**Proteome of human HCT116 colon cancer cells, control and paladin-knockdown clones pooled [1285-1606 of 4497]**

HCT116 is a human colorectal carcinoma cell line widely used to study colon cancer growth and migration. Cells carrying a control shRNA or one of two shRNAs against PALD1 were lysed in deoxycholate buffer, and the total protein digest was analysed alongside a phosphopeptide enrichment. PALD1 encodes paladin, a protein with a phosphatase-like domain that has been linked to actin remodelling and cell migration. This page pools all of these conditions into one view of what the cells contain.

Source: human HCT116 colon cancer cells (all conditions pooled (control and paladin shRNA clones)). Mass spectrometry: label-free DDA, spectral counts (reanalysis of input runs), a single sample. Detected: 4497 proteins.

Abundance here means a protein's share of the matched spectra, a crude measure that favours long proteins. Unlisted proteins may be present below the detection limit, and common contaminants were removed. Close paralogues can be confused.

| Rank | Gene | Accession | Description | Abundance (%) |
| --- | --- | --- | --- | --- |
| 1285 | PNPO | Q9NVS9 | Pyridoxine-5'-phosphate oxidase | 0.022 |
| 1286 | SARS2 | Q9NP81 | Serine--tRNA ligase, mitochondrial | 0.022 |
| 1287 | ATXN10 | Q9UBB4 | Ataxin-10 | 0.022 |
| 1288 | UTP6 | Q9NYH9 | U3 small nucleolar RNA-associated protein 6 homolog | 0.022 |
| 1289 | AP2A2 | O94973 | AP-2 complex subunit alpha-2 | 0.022 |
| 1290 | SMC2 | O95347 | Structural maintenance of chromosomes protein 2 | 0.022 |
| 1291 | TMED10 | P49755 | Transmembrane emp24 domain-containing protein 10 | 0.022 |
| 1292 | FANCI | Q9NVI1 | Fanconi anemia group I protein | 0.022 |
| 1293 | FAM98A | Q8NCA5 | Protein FAM98A | 0.022 |
| 1294 | TUBB2A | Q13885 | Tubulin beta-2A chain | 0.022 |
| 1295 | HNRNPA0 | Q13151 | Heterogeneous nuclear ribonucleoprotein A0 | 0.022 |
| 1296 | NUCB2 | P80303 | Nucleobindin-2 | 0.022 |
| 1297 | YARS2 | Q9Y2Z4 | Tyrosine--tRNA ligase, mitochondrial | 0.022 |
| 1298 | PEPD | P12955 | Xaa-Pro dipeptidase | 0.022 |
| 1299 | ESYT2 | H7BXI1 | Extended synaptotagmin-2 | 0.022 |
| 1300 | THOC2 | Q8NI27 | THO complex subunit 2 | 0.022 |
| 1301 | WDR43 | Q15061 | WD repeat-containing protein 43 | 0.022 |
| 1302 | GOLGB1 | Q14789 | Golgin subfamily B member 1 | 0.022 |
| 1303 | PPP1R8 | Q12972 | Nuclear inhibitor of protein phosphatase 1 | 0.022 |
| 1304 | TBCE | Q15813 | Tubulin-specific chaperone E | 0.022 |
| 1305 | EPCAM | P16422 | Epithelial cell adhesion molecule | 0.022 |
| 1306 | RPL26L1 | Q9UNX3 | Ribosomal protein uL24-like | 0.022 |
| 1307 | DDX20 | Q9UHI6 | Probable ATP-dependent RNA helicase DDX20 | 0.022 |
| 1308 | CSNK2B | P67870 | Casein kinase II subunit beta | 0.022 |
| 1309 | NUTF2 | P61970 | Nuclear transport factor 2 | 0.022 |
| 1310 | DCTPP1 | Q9H773 | dCTP pyrophosphatase 1 | 0.022 |
| 1311 | DIABLO | Q9NR28 | Diablo IAP-binding mitochondrial protein | 0.022 |
| 1312 | EIF4E | P06730 | Eukaryotic translation initiation factor 4E | 0.022 |
| 1313 | PSPC1 | Q8WXF1 | Paraspeckle component 1 | 0.022 |
| 1314 | DCXR | J3KS22 | L-xylulose reductase | 0.022 |
| 1315 | TBK1 | Q9UHD2 | Serine/threonine-protein kinase TBK1 | 0.022 |
| 1316 | SLIRP | Q9GZT3 | SRA stem-loop-interacting RNA-binding protein, mitochondrial | 0.022 |
| 1317 | SRPK1 | Q96SB4 | SRSF protein kinase 1 | 0.022 |
| 1318 | RAD21 | O60216 | Double-strand-break repair protein rad21 homolog | 0.022 |
| 1319 | CD2AP | Q9Y5K6 | CD2-associated protein | 0.022 |
| 1320 | EPS15L1 | Q9UBC2 | Epidermal growth factor receptor substrate 15-like 1 | 0.022 |
| 1321 | NDUFV1 | G3V0I5 | NADH dehydrogenase (Ubiquinone) flavoprotein 1, 51kDa, isoform CRA_c | 0.022 |
| 1322 | RPF2 | Q9H7B2 | Ribosome production factor 2 homolog | 0.021 |
| 1323 | YLPM1 | P49750 | YLP motif-containing protein 1 | 0.021 |
| 1324 | WDHD1 | O75717 | WD repeat and HMG-box DNA-binding protein 1 | 0.021 |
| 1325 | NAE1 | Q13564 | NEDD8-activating enzyme E1 regulatory subunit | 0.021 |
| 1326 | EHD4 | Q9H223 | EH domain-containing protein 4 | 0.021 |
| 1327 | MPST | P25325 | 3-mercaptopyruvate sulfurtransferase | 0.021 |
| 1328 | SPTLC2 | O15270 | Serine palmitoyltransferase 2 | 0.021 |
| 1329 | EIF5 | P55010 | Eukaryotic translation initiation factor 5 | 0.021 |
| 1330 | NSDHL | Q15738 | Sterol-4-alpha-carboxylate 3-dehydrogenase, decarboxylating | 0.021 |
| 1331 | CTNNBL1 | Q8WYA6 | Beta-catenin-like protein 1 | 0.021 |
| 1332 | URB1 | O60287 | Nucleolar pre-ribosomal-associated protein 1 | 0.021 |
| 1333 | ITPA | Q9BY32 | Inosine triphosphate pyrophosphatase | 0.021 |
| 1334 | AIP | O00170 | AH receptor-interacting protein | 0.021 |
| 1335 | CDK11B | J3QL65 | Cyclin-dependent kinase 11B | 0.021 |
| 1336 | FDPS | P14324 | Farnesyl pyrophosphate synthase | 0.021 |
| 1337 | MCTS1 | Q9ULC4 | Malignant T-cell-amplified sequence 1 | 0.021 |
| 1338 | XPO7 | E9PEN8 | Exportin-7 | 0.021 |
| 1339 | CPSF2 | Q9P2I0 | Cleavage and polyadenylation specificity factor subunit 2 | 0.021 |
| 1340 | COPS3 | Q9UNS2 | COP9 signalosome complex subunit 3 | 0.021 |
| 1341 | EXOSC3 | Q9NQT5 | Exosome complex component RRP40 | 0.021 |
| 1342 | P4HA1 | P13674 | Prolyl 4-hydroxylase subunit alpha-1 | 0.021 |
| 1343 | DECR1 | Q16698 | 2,4-dienoyl-CoA reductase [(3E)-enoyl-CoA-producing], mitochondrial | 0.021 |
| 1344 | EXOSC7 | Q15024 | Exosome complex component RRP42 | 0.021 |
| 1345 | POLR1C | O15160 | DNA-directed RNA polymerases I and III subunit RPAC1 | 0.021 |
| 1346 | HADH | Q16836 | Hydroxyacyl-coenzyme A dehydrogenase, mitochondrial | 0.021 |
| 1347 | MRPL1 | Q9BYD6 | Large ribosomal subunit protein uL1m | 0.021 |
| 1348 | ANAPC7 | Q9UJX3 | Anaphase-promoting complex subunit 7 | 0.021 |
| 1349 | GATD3 | P0DPI2 | Glutamine amidotransferase-like class 1 domain-containing protein 3, mitochondrial | 0.021 |
| 1350 | DBI | P07108 | Acyl-CoA-binding protein | 0.021 |
| 1351 | LIG1 | P18858 | DNA ligase 1 | 0.021 |
| 1352 | CWC22 | Q9HCG8 | Pre-mRNA-splicing factor CWC22 homolog | 0.021 |
| 1353 | SCAMP3 | O14828 | Secretory carrier-associated membrane protein 3 | 0.021 |
| 1354 | BAIAP2 | Q9UQB8 | BAR/IMD domain-containing adapter protein 2 | 0.021 |
| 1355 | ISOC1 | Q96CN7 | Isochorismatase domain-containing protein 1 | 0.021 |
| 1356 | CALD1 | E9PGZ1 | Caldesmon | 0.021 |
| 1357 | UBE3A | Q05086 | Ubiquitin-protein ligase E3A | 0.021 |
| 1358 | CHERP | Q8IWX8 | Calcium homeostasis endoplasmic reticulum protein | 0.021 |
| 1359 | AAAS | Q9NRG9 | Aladin | 0.021 |
| 1360 | YBX1 | P67809 | Y-box-binding protein 1 | 0.021 |
| 1361 | SSBP1 | Q04837 | Single-stranded DNA-binding protein, mitochondrial | 0.021 |
| 1362 | FERMT2 | Q96AC1 | Fermitin family homolog 2 | 0.021 |
| 1363 | RRS1 | Q15050 | Ribosome biogenesis regulatory protein homolog | 0.021 |
| 1364 | MARK2 | Q7KZI7 | Serine/threonine-protein kinase MARK2 | 0.021 |
| 1365 | LUC7L3 | O95232 | Luc7-like protein 3 | 0.021 |
| 1366 | SEH1L | Q96EE3 | Nucleoporin SEH1 | 0.02 |
| 1367 | RCL1 | Q9Y2P8 | RNA 3'-terminal phosphate cyclase-like protein | 0.02 |
| 1368 | NCLN | Q969V3 | BOS complex subunit NCLN | 0.02 |
| 1369 | SNX5 | Q9Y5X3 | Sorting nexin-5 | 0.02 |
| 1370 | CSTB | P04080 | Cystatin-B | 0.02 |
| 1371 | DAZAP1 | Q96EP5 | DAZ-associated protein 1 | 0.02 |
| 1372 | PNO1 | Q9NRX1 | RNA-binding protein PNO1 | 0.02 |
| 1373 | DNAJC2 | Q99543 | DnaJ homolog subfamily C member 2 | 0.02 |
| 1374 | PRRC2A | P48634 | Protein PRRC2A | 0.02 |
| 1375 | CCAR1 | Q8IX12 | Cell division cycle and apoptosis regulator protein 1 | 0.02 |
| 1376 | POLR1G | O15446 | DNA-directed RNA polymerase I subunit RPA34 | 0.02 |
| 1377 | FKBP3 | Q00688 | Peptidyl-prolyl cis-trans isomerase FKBP3 | 0.02 |
| 1378 | RNMT | O43148 | mRNA cap guanine-N(7) methyltransferase | 0.02 |
| 1379 | SEPHS1 | P49903 | Selenide, water dikinase 1 | 0.02 |
| 1380 | TMED7 | Q9Y3B3 | Transmembrane emp24 domain-containing protein 7 | 0.02 |
| 1381 | DDX27 | Q96GQ7 | Probable ATP-dependent RNA helicase DDX27 | 0.02 |
| 1382 | VTA1 | Q9NP79 | Vacuolar protein sorting-associated protein VTA1 homolog | 0.02 |
| 1383 | SLC12A2 | P55011 | Solute carrier family 12 member 2 | 0.02 |
| 1384 | SIN3A | Q96ST3 | Paired amphipathic helix protein Sin3a | 0.02 |
| 1385 | NELFA | Q9H3P2 | Negative elongation factor A | 0.02 |
| 1386 | RPL22 | P35268 | Large ribosomal subunit protein eL22 | 0.02 |
| 1387 | DLG1 | Q12959 | Disks large homolog 1 | 0.02 |
| 1388 | TM9SF2 | Q99805 | Transmembrane 9 superfamily member 2 | 0.02 |
| 1389 | SRSF9 | Q13242 | Serine/arginine-rich splicing factor 9 | 0.02 |
| 1390 | SLC16A1 | P53985 | Monocarboxylate transporter 1 | 0.02 |
| 1391 | CIAPIN1 | Q6FI81 | Anamorsin | 0.02 |
| 1392 | STT3B | Q8TCJ2 | Dolichyl-diphosphooligosaccharide--protein glycosyltransferase subunit STT3B | 0.02 |
| 1393 | GTF2E1 | P29083 | General transcription factor IIE subunit 1 | 0.02 |
| 1394 | VBP1 | P61758 | Prefoldin subunit 3 | 0.02 |
| 1395 | IRF2BPL | Q9H1B7 | Probable E3 ubiquitin-protein ligase IRF2BPL | 0.02 |
| 1396 | RPS23 | P62266 | Small ribosomal subunit protein uS12 | 0.02 |
| 1397 | EPHX1 | P07099 | Epoxide hydrolase 1 | 0.02 |
| 1398 | SRSF5 | Q13243 | Serine/arginine-rich splicing factor 5 | 0.02 |
| 1399 | HINT1 | P49773 | Adenosine 5'-monophosphoramidase HINT1 | 0.02 |
| 1400 | BLVRA | P53004 | Biliverdin reductase A | 0.02 |
| 1401 | NFKB1 | P19838 | Nuclear factor NF-kappa-B p105 subunit | 0.02 |
| 1402 | FXR2 | P51116 | RNA-binding protein FXR2 | 0.02 |
| 1403 | FAM3C | Q92520 | Protein FAM3C | 0.02 |
| 1404 | STAT3 | P40763 | Signal transducer and activator of transcription 3 | 0.02 |
| 1405 | DNAJA3 | Q96EY1 | DnaJ homolog subfamily A member 3, mitochondrial | 0.02 |
| 1406 | EIF3J | O75822 | Eukaryotic translation initiation factor 3 subunit J | 0.02 |
| 1407 | RPRD1B | Q9NQG5 | Regulation of nuclear pre-mRNA domain-containing protein 1B | 0.02 |
| 1408 | COX4I1 | P13073 | Cytochrome c oxidase subunit 4 isoform 1, mitochondrial | 0.02 |
| 1409 | DEK | P35659 | Protein DEK | 0.02 |
| 1410 | PTRH2 | J3KQ48 | Peptidyl-tRNA hydrolase 2, mitochondrial | 0.02 |
| 1411 | CPT2 | P23786 | Carnitine O-palmitoyltransferase 2, mitochondrial | 0.02 |
| 1412 | SYAP1 | Q96A49 | Synapse-associated protein 1 | 0.02 |
| 1413 | HMBS | F5H345 | Porphobilinogen deaminase | 0.02 |
| 1414 | RPL37A | P61513 | Large ribosomal subunit protein eL43 | 0.02 |
| 1415 | COLGALT1 | Q8NBJ5 | Procollagen galactosyltransferase 1 | 0.02 |
| 1416 | THUMPD1 | Q9NXG2 | THUMP domain-containing protein 1 | 0.02 |
| 1417 | TRIP13 | Q15645 | Pachytene checkpoint protein 2 homolog | 0.019 |
| 1418 | NAA50 | E7EQ69 | N-alpha-acetyltransferase 50 | 0.019 |
| 1419 | LMAN1 | P49257 | Protein ERGIC-53 | 0.019 |
| 1420 | PPP4C | P60510 | Serine/threonine-protein phosphatase 4 catalytic subunit | 0.019 |
| 1421 | WDR46 | O15213 | WD repeat-containing protein 46 | 0.019 |
| 1422 | ZNF622 | Q969S3 | Cytoplasmic 60S subunit biogenesis factor ZNF622 | 0.019 |
| 1423 | SRSF10 | O75494 | Serine/arginine-rich splicing factor 10 | 0.019 |
| 1424 | NDRG3 | Q9UGV2 | Protein NDRG3 | 0.019 |
| 1425 | NEK9 | Q8TD19 | Serine/threonine-protein kinase Nek9 | 0.019 |
| 1426 | PHPT1 | Q9NRX4 | 14 kDa phosphohistidine phosphatase | 0.019 |
| 1427 | RNF40 | O75150 | E3 ubiquitin-protein ligase BRE1B | 0.019 |
| 1428 | RPAP3 | Q9H6T3 | RNA polymerase II-associated protein 3 | 0.019 |
| 1429 | GADD45GIP1 | Q8TAE8 | Large ribosomal subunit protein mL64 | 0.019 |
| 1430 | ADPRS | Q9NX46 | ADP-ribosylhydrolase ARH3 | 0.019 |
| 1431 | MRPS23 | Q9Y3D9 | Small ribosomal subunit protein mS23 | 0.019 |
| 1432 | EIF4H | Q15056 | Eukaryotic translation initiation factor 4H | 0.019 |
| 1433 | AP2M1 | Q96CW1 | AP-2 complex subunit mu | 0.019 |
| 1434 | EIF2B1 | J3KMX9 | Translation initiation factor eIF-2B subunit alpha | 0.019 |
| 1435 | RFC4 | P35249 | Replication factor C subunit 4 | 0.019 |
| 1436 | MPP7 | Q5T2T1 | MAGUK p55 subfamily member 7 | 0.019 |
| 1437 | MAOB | P27338 | Amine oxidase [flavin-containing] B | 0.019 |
| 1438 | RFC1 | P35251 | Replication factor C subunit 1 | 0.019 |
| 1439 | MAGED2 | H7BXW3 | Melanoma-associated antigen D2 | 0.019 |
| 1440 | TUBB4B | P68371 | Tubulin beta-4B chain | 0.019 |
| 1441 | SUCLG1 | P53597 | Succinate--CoA ligase [ADP/GDP-forming] subunit alpha, mitochondrial | 0.019 |
| 1442 | GLRX3 | O76003 | Glutaredoxin-3 | 0.019 |
| 1443 | NUP43 | Q8NFH3 | Nucleoporin Nup43 | 0.019 |
| 1444 | LMAN2 | Q12907 | Vesicular integral-membrane protein VIP36 | 0.019 |
| 1445 | PACSIN2 | Q9UNF0 | Protein kinase C and casein kinase substrate in neurons protein 2 | 0.019 |
| 1446 | PTGR1 | Q14914 | Prostaglandin reductase 1 | 0.019 |
| 1447 | RANBP3 | B7Z7F3 | Ran-binding protein 3 | 0.019 |
| 1448 | PHF6 | Q8IWS0 | PHD finger protein 6 | 0.019 |
| 1449 | CLPP | Q16740 | ATP-dependent Clp protease proteolytic subunit, mitochondrial | 0.019 |
| 1450 | PPP4R3A | Q6IN85 | Serine/threonine-protein phosphatase 4 regulatory subunit 3A | 0.019 |
| 1451 | GTF2F2 | P13984 | General transcription factor IIF subunit 2 | 0.019 |
| 1452 | PPP5C | H0YDU8 | Serine/threonine-protein phosphatase | 0.019 |
| 1453 | UCHL3 | P15374 | Ubiquitin carboxyl-terminal hydrolase isozyme L3 | 0.019 |
| 1454 | CLPTM1 | O96005 | Putative lipid scramblase CLPTM1 | 0.019 |
| 1455 | DLAT | P10515 | Dihydrolipoyllysine-residue acetyltransferase component of pyruvate dehydrogenase complex, mitochondrial | 0.019 |
| 1456 | MIA3 | Q5JRA6 | Transport and Golgi organization protein 1 homolog | 0.019 |
| 1457 | BRAT1 | Q6PJG6 | Integrator complex assembly factor BRAT1 | 0.019 |
| 1458 | SLK | Q9H2G2 | STE20-like serine/threonine-protein kinase | 0.019 |
| 1459 | LYPLA2 | O95372 | Acyl-protein thioesterase 2 | 0.019 |
| 1460 | DDX52 | Q9Y2R4 | Probable ATP-dependent RNA helicase DDX52 | 0.019 |
| 1461 | GRHPR | Q9UBQ7 | Glyoxylate reductase/hydroxypyruvate reductase | 0.019 |
| 1462 | LPP | Q93052 | Lipoma-preferred partner | 0.019 |
| 1463 | CSTF1 | Q05048 | Cleavage stimulation factor subunit 1 | 0.019 |
| 1464 | U2AF1 | Q01081 | Splicing factor U2AF 35 kDa subunit | 0.019 |
| 1465 | TTC4 | O95801 | Tetratricopeptide repeat protein 4 | 0.019 |
| 1466 | POGZ | Q7Z3K3 | Pogo transposable element with ZNF domain | 0.019 |
| 1467 | UBLCP1 | Q8WVY7 | Ubiquitin-like domain-containing CTD phosphatase 1 | 0.019 |
| 1468 | BTAF1 | O14981 | TATA-binding protein-associated factor 172 | 0.019 |
| 1469 | LSM8 | O95777 | U6 snRNA-associated Sm-like protein LSm8 | 0.019 |
| 1470 | LEMD3 | Q9Y2U8 | Inner nuclear membrane protein Man1 | 0.019 |
| 1471 | ILKAP | Q9H0C8 | Integrin-linked kinase-associated serine/threonine phosphatase 2C | 0.019 |
| 1472 | PDHA1 | P08559 | Pyruvate dehydrogenase E1 component subunit alpha, somatic form, mitochondrial | 0.019 |
| 1473 | ITGA3 | P26006 | Integrin alpha-3 | 0.019 |
| 1474 | SF3A2 | Q15428 | Splicing factor 3A subunit 2 | 0.018 |
| 1475 | STMN1 | P16949 | Stathmin | 0.018 |
| 1476 | KIF21A | Q7Z4S6 | Kinesin-like protein KIF21A | 0.018 |
| 1477 | NAXE | Q8NCW5 | NAD(P)H-hydrate epimerase | 0.018 |
| 1478 | LACTB2 | Q53H82 | Endoribonuclease LACTB2 | 0.018 |
| 1479 | S100A13 | Q99584 | Protein S100-A13 | 0.018 |
| 1480 | UBE2V1 | G3V2F7 | Ubiquitin conjugating enzyme E2 V1 | 0.018 |
| 1481 | EXOSC2 | Q13868 | Exosome complex component RRP4 | 0.018 |
| 1482 | NOB1 | Q9ULX3 | RNA-binding protein NOB1 | 0.018 |
| 1483 | PDCD6 | O75340 | Programmed cell death protein 6 | 0.018 |
| 1484 | VPS4B | O75351 | Vacuolar protein sorting-associated protein 4B | 0.018 |
| 1485 | PSMD10 | B1AJY7 | 26S proteasome non-ATPase regulatory subunit 10 | 0.018 |
| 1486 | CCNT1 | O60563 | Cyclin-T1 | 0.018 |
| 1487 | GALE | Q14376 | UDP-glucose 4-epimerase | 0.018 |
| 1488 | KPNA3 | O00505 | Importin subunit alpha-4 | 0.018 |
| 1489 | ACADM | Q5T4U5 | Acyl-Coenzyme A dehydrogenase, C-4 to C-12 straight chain | 0.018 |
| 1490 | PRPF31 | Q8WWY3 | U4/U6 small nuclear ribonucleoprotein Prp31 | 0.018 |
| 1491 | HDDC2 | Q7Z4H3 | 5'-deoxynucleotidase HDDC2 | 0.018 |
| 1492 | DCBLD2 | Q96PD2 | Discoidin, CUB and LCCL domain-containing protein 2 | 0.018 |
| 1493 | FAM114A1 | Q8IWE2 | Protein NOXP20 | 0.018 |
| 1494 | PRKACA | P17612 | cAMP-dependent protein kinase catalytic subunit alpha | 0.018 |
| 1495 | ZC3HAV1 | Q7Z2W4 | Zinc finger CCCH-type antiviral protein 1 | 0.018 |
| 1496 | CTR9 | Q6PD62 | RNA polymerase-associated protein CTR9 homolog | 0.018 |
| 1497 | PRKAR2A | P13861 | cAMP-dependent protein kinase type II-alpha regulatory subunit | 0.018 |
| 1498 | FAM50A | Q14320 | Protein FAM50A | 0.018 |
| 1499 | BID | P55957 | BH3-interacting domain death agonist | 0.018 |
| 1500 | CNN3 | Q15417 | Calponin-3 | 0.018 |
| 1501 | RALY | Q9UKM9 | RNA-binding protein Raly | 0.018 |
| 1502 | MACROH2A2 | Q9P0M6 | Core histone macro-H2A.2 | 0.018 |
| 1503 | BCAS2 | O75934 | Pre-mRNA-splicing factor SPF27 | 0.018 |
| 1504 | CYB5B | O43169 | Cytochrome b5 type B | 0.018 |
| 1505 | RBM12 | Q9NTZ6 | RNA-binding protein 12 | 0.018 |
| 1506 | ATP5F1C | P36542 | ATP synthase F(1) complex subunit gamma, mitochondrial | 0.018 |
| 1507 | SEC13 | P55735 | Protein SEC13 homolog | 0.018 |
| 1508 | CSNK1A1 | P48729 | Casein kinase I isoform alpha | 0.018 |
| 1509 | BCL2L13 | Q9BXK5 | Bcl-2-like protein 13 | 0.018 |
| 1510 | NXN | Q6DKJ4 | Nucleoredoxin | 0.018 |
| 1511 | SRRM1 | Q8IYB3 | Serine/arginine repetitive matrix protein 1 | 0.018 |
| 1512 | PTMA | B8ZZQ6 | Thymosin alpha-1 | 0.018 |
| 1513 | ELP2 | Q6IA86 | Elongator complex protein 2 | 0.018 |
| 1514 | RAB3GAP1 | Q15042 | Rab3 GTPase-activating protein catalytic subunit | 0.018 |
| 1515 | ECHDC1 | Q9NTX5 | Ethylmalonyl-CoA decarboxylase | 0.018 |
| 1516 | PRPF3 | O43395 | U4/U6 small nuclear ribonucleoprotein Prp3 | 0.018 |
| 1517 | ACAD9 | Q9H845 | Complex I assembly factor ACAD9, mitochondrial | 0.018 |
| 1518 | GAK | O14976 | Cyclin-G-associated kinase | 0.018 |
| 1519 | MAP2K3 | P46734 | Dual specificity mitogen-activated protein kinase kinase 3 | 0.018 |
| 1520 | GNAS | Q5JWF2 | Guanine nucleotide-binding protein G(s) subunit alpha isoforms XLas | 0.018 |
| 1521 | ZMPSTE24 | O75844 | CAAX prenyl protease 1 homolog | 0.018 |
| 1522 | PPP1R14B | Q96C90 | Protein phosphatase 1 regulatory subunit 14B | 0.018 |
| 1523 | PDLIM1 | O00151 | PDZ and LIM domain protein 1 | 0.018 |
| 1524 | COTL1 | Q14019 | Coactosin-like protein | 0.018 |
| 1525 | FIP1L1 | Q6UN15 | Pre-mRNA 3'-end-processing factor FIP1 | 0.018 |
| 1526 | EIF2B4 | E7ERK9 | Translation initiation factor eIF-2B subunit delta | 0.018 |
| 1527 | MOB1A | Q9H8S9 | MOB kinase activator 1A | 0.018 |
| 1528 | UTP3 | Q9NQZ2 | Something about silencing protein 10 | 0.018 |
| 1529 | DBNL | Q9UJU6 | Drebrin-like protein | 0.018 |
| 1530 | ARHGEF7 | B7Z6G2 | Rho guanine nucleotide exchange factor 7 | 0.018 |
| 1531 | AKR7A2 | O43488 | Aflatoxin B1 aldehyde reductase member 2 | 0.018 |
| 1532 | CCDC51 | Q96ER9 | Mitochondrial potassium channel | 0.018 |
| 1533 | SLC7A5 | Q01650 | Large neutral amino acids transporter small subunit 1 | 0.018 |
| 1534 | ACADSB | P45954 | Short/branched chain specific acyl-CoA dehydrogenase, mitochondrial | 0.018 |
| 1535 | MPI | P34949 | Mannose-6-phosphate isomerase | 0.018 |
| 1536 | NDUFA12 | Q9UI09 | NADH dehydrogenase [ubiquinone] 1 alpha subcomplex subunit 12 | 0.018 |
| 1537 | RTCA | O00442 | RNA 3'-terminal phosphate cyclase | 0.018 |
| 1538 | RIOK2 | Q9BVS4 | Serine/threonine-protein kinase RIO2 | 0.018 |
| 1539 | RFC3 | P40938 | Replication factor C subunit 3 | 0.018 |
| 1540 | ACSF3 | Q4G176 | Malonate--CoA ligase ACSF3, mitochondrial | 0.018 |
| 1541 | RBM10 | P98175 | RNA-binding protein 10 | 0.018 |
| 1542 | PCID2 | Q5JVF3 | PCI domain-containing protein 2 | 0.018 |
| 1543 | ZC3H15 | Q8WU90 | Zinc finger CCCH domain-containing protein 15 | 0.018 |
| 1544 | TIMELESS | Q9UNS1 | Protein timeless homolog | 0.018 |
| 1545 | WRNIP1 | Q96S55 | ATPase WRNIP1 | 0.018 |
| 1546 | TPX2 | Q9ULW0 | Targeting protein for Xklp2 | 0.018 |
| 1547 | RMDN1 | Q96DB5 | Regulator of microtubule dynamics protein 1 | 0.018 |
| 1548 | TTC27 | Q6P3X3 | Tetratricopeptide repeat protein 27 | 0.018 |
| 1549 | HAT1 | O14929 | Histone acetyltransferase type B catalytic subunit | 0.018 |
| 1550 | NDUFV3 | P56181 | NADH dehydrogenase [ubiquinone] flavoprotein 3, mitochondrial | 0.018 |
| 1551 | ACP1 | P24666 | Low molecular weight phosphotyrosine protein phosphatase | 0.018 |
| 1552 | PPP3CA | Q08209 | Protein phosphatase 3 catalytic subunit alpha | 0.018 |
| 1553 | TM9SF4 | Q92544 | Transmembrane 9 superfamily member 4 | 0.018 |
| 1554 | ASMTL | O95671 | Probable bifunctional dTTP/UTP pyrophosphatase/methyltransferase protein | 0.018 |
| 1555 | POLRMT | O00411 | DNA-directed RNA polymerase, mitochondrial | 0.018 |
| 1556 | NDUFA10 | O95299 | NADH dehydrogenase [ubiquinone] 1 alpha subcomplex subunit 10, mitochondrial | 0.018 |
| 1557 | DERA | Q9Y315 | Deoxyribose-phosphate aldolase | 0.018 |
| 1558 | GATAD2A | Q86YP4 | Transcriptional repressor p66-alpha | 0.017 |
| 1559 | NAPA | P54920 | Alpha-soluble NSF attachment protein | 0.017 |
| 1560 | MARCKS | P29966 | Myristoylated alanine-rich C-kinase substrate | 0.017 |
| 1561 | TSG101 | F5H442 | Tumor susceptibility gene 101 protein | 0.017 |
| 1562 | ACBD3 | Q9H3P7 | Golgi resident protein GCP60 | 0.017 |
| 1563 | PRIM2 | P49643 | DNA primase large subunit | 0.017 |
| 1564 | INTS3 | Q68E01 | Integrator complex subunit 3 | 0.017 |
| 1565 | PDXK | O00764 | Pyridoxal kinase | 0.017 |
| 1566 | SMARCE1 | Q969G3 | SWI/SNF-related matrix-associated actin-dependent regulator of chromatin subfamily E member 1 | 0.017 |
| 1567 | TTC1 | Q99614 | Tetratricopeptide repeat protein 1 | 0.017 |
| 1568 | ZNF326 | Q5BKZ1 | DBIRD complex subunit ZNF326 | 0.017 |
| 1569 | GPKOW | Q92917 | G-patch domain and KOW motifs-containing protein | 0.017 |
| 1570 | CYCS | C9JFR7 | Cytochrome c | 0.017 |
| 1571 | RPS21 | P63220 | Small ribosomal subunit protein eS21 | 0.017 |
| 1572 | LSM14B | Q9BX40 | Protein LSM14 homolog B | 0.017 |
| 1573 | CTBP2 | Q5SQP8 | C-terminal-binding protein 2 | 0.017 |
| 1574 | SQOR | Q9Y6N5 | Sulfide:quinone oxidoreductase, mitochondrial | 0.017 |
| 1575 | VAPB | O95292 | Vesicle-associated membrane protein-associated protein B/C | 0.017 |
| 1576 | RPL7L1 | Q6DKI1 | Ribosomal protein uL30-like | 0.017 |
| 1577 | MSI2 | B4DHE8 | RNA-binding protein Musashi homolog 2 | 0.017 |
| 1578 | RIOX2 | Q8IUF8 | Ribosomal oxygenase 2 | 0.017 |
| 1579 | GTF3C3 | Q9Y5Q9 | General transcription factor 3C polypeptide 3 | 0.017 |
| 1580 | RAB3GAP2 | Q9H2M9 | Rab3 GTPase-activating protein non-catalytic subunit | 0.017 |
| 1581 | CLPB | Q9H078 | Mitochondrial disaggregase | 0.017 |
| 1582 | RAE1 | E9PQ57 | mRNA export factor | 0.017 |
| 1583 | DHPS | P49366 | Deoxyhypusine synthase | 0.017 |
| 1584 | HGS | O14964 | Hepatocyte growth factor-regulated tyrosine kinase substrate | 0.017 |
| 1585 | CLNS1A | P54105 | Methylosome subunit pICln | 0.017 |
| 1586 | GET3 | O43681 | ATPase GET3 | 0.017 |
| 1587 | SNRPB | P14678 | Small nuclear ribonucleoprotein-associated proteins B and B' | 0.017 |
| 1588 | RPL21 | P46778 | Large ribosomal subunit protein eL21 | 0.017 |
| 1589 | DPP9 | Q86TI2 | Dipeptidyl peptidase 9 | 0.017 |
| 1590 | WDR18 | Q9BV38 | WD repeat-containing protein 18 | 0.017 |
| 1591 | GNL2 | Q13823 | Nucleolar GTP-binding protein 2 | 0.017 |
| 1592 | RABGGTA | Q92696 | Geranylgeranyl transferase type-2 subunit alpha | 0.017 |
| 1593 | ANKFY1 | Q9P2R3 | Rabankyrin-5 | 0.017 |
| 1594 | TIMM50 | Q3ZCQ8 | Mitochondrial import inner membrane translocase subunit TIM50 | 0.017 |
| 1595 | CWF19L1 | Q69YN2 | CWF19-like protein 1 | 0.017 |
| 1596 | MCCC2 | Q9HCC0 | Methylcrotonoyl-CoA carboxylase beta chain, mitochondrial | 0.017 |
| 1597 | CAMK2D | Q13557 | Calcium/calmodulin-dependent protein kinase type II subunit delta | 0.017 |
| 1598 | EHD2 | Q9NZN4 | EH domain-containing protein 2 | 0.017 |
| 1599 | THNSL1 | Q8IYQ7 | Threonine synthase-like 1 | 0.017 |
| 1600 | SKIC8 | Q9GZS3 | Superkiller complex protein 8 | 0.017 |
| 1601 | RRP7A | Q9Y3A4 | Ribosomal RNA-processing protein 7 homolog A | 0.017 |
| 1602 | RAB18 | Q9NP72 | Ras-related protein Rab-18 | 0.017 |
| 1603 | WDR77 | Q9BQA1 | Methylosome protein WDR77 | 0.017 |
| 1604 | ARF4 | P18085 | ADP-ribosylation factor 4 | 0.017 |
| 1605 | FECH | P22830 | Ferrochelatase, mitochondrial | 0.017 |
| 1606 | CA2 | P00918 | Carbonic anhydrase 2 | 0.017 |